Title: PA1728 – Regulator of ribonuclease activity B domain-containing protein, Pseudomonas aeruginosa

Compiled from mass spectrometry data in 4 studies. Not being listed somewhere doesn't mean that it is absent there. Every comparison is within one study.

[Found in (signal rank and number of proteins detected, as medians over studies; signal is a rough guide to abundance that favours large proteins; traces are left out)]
  cultured cells: no. 2500 of 3900 (3 studies, 2400 to 2600)

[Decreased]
  oxaborole-resistant mutant 5 vs wild type, in Pseudomonas aeruginosa cultured in LB medium to early stationary phase: 1.9x (n=4)
  oxaborole-resistant mutant 7 vs wild type, in Pseudomonas aeruginosa cultured in LB medium to early stationary phase: 1.6x (n=4)
  oxaborole-resistant mutant 11 vs wild type, in Pseudomonas aeruginosa cultured in LB medium to early stationary phase: 1.7x (n=4)